**Zfp326 (DBIRD complex subunit ZNF326) in Rattus norvegicus [A0A096MKE5]**

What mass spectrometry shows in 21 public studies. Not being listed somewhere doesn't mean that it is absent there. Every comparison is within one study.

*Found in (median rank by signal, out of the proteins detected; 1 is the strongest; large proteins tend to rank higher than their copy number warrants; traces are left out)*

  testis [no. 1600 of 5600 (1 study)]
  spermatocytes [no. 1500 of 4300 (1 study)]
  heart primordium [no. 2000 of 7200 (1 study)]
  INS-1E cells [no. 2500 of 10000 (1 study)]
  spermatids [no. 1700 of 4200 (1 study)]
  INS-1 cells [no. 1900 of 5000 (1 study)]
  cortical neurons [no. 2000 of 4700 (1 study)]
  kidney tubules [no. 2400 of 5900 (1 study)]
  primitive heart tube [no. 2700 of 7100 (1 study)]
  kidney [no. 2800 of 7300 (3 studies, 2400 to 4500)]
  bone marrow mesenchymal stromal cells [no. 3100 of 7300 (1 study)]
  atrial cardiomyocytes [no. 2400 of 4400 (1 study)]
  NR8383 cells [no. 2800 of 6000 (1 study)]
  liver [no. 2400 of 4100 (4 studies, 2200 to 2700)]
  glomerulus [no. 3000 of 6200 (1 study)]
  heart [no. 3600 of 6500 (2 studies, 3300 to 4000)]
  hippocampus [no. 4200 of 8500 (2 studies)]
  cardiomyocytes [no. 3500 of 5500 (1 study)]
  neurointermediate lobe of pituitary [no. 4000 of 6800 (1 study)]
  lung [no. 4900 of 7600 (2 studies, 3500 to 6300)]

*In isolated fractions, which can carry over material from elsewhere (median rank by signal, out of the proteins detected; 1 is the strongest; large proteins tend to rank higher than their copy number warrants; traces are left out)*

  INS-1E cells, nucleus [no. 560 of 9300 (1 study)]

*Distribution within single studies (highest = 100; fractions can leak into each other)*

  testis 100, kidney 56, lung 26
  fractions of INS-1E cells: nucleus 100, whole 10, membranes 3, cytoplasm 1

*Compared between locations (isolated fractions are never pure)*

  Rattus norvegicus INS-1E cells | cytoplasm vs total lysate | 13x lower (n=3)
  Rattus norvegicus INS-1E cells | membrane fraction vs total lysate | 4.5x lower (n=3)
  Rattus norvegicus INS-1E cells | nucleus vs total lysate | 9.2x higher (n=3)
  Rattus norvegicus | lung vs kidney | 2.3x lower (n=4)
  Rattus norvegicus | testis vs kidney | 1.8x higher (n=4)